**Proteasome subunit alpha (prcA) in Streptomyces coelicolor**

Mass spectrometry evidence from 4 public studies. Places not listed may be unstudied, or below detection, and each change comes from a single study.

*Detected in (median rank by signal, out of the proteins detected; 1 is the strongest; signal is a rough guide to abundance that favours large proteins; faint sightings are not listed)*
• cultured cells  rank 410 of 1900 (4 studies, 150 to 460)

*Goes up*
• 41 h vs 29 h after inoculation (after vs before phosphate depletion) [mycelium of Streptomyces coelicolor M145 from batch fermentations]: 2x (n=3)
• 65 h vs 33 h after inoculation (after vs before phosphate depletion) [mycelium of Streptomyces coelicolor M1152 from batch fermentations]: 2.1x (n=3)

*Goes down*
• strain 9H1A vs wild type [Streptomyces coelicolor colonies grown on SFM agar]: 1.6x (n=3)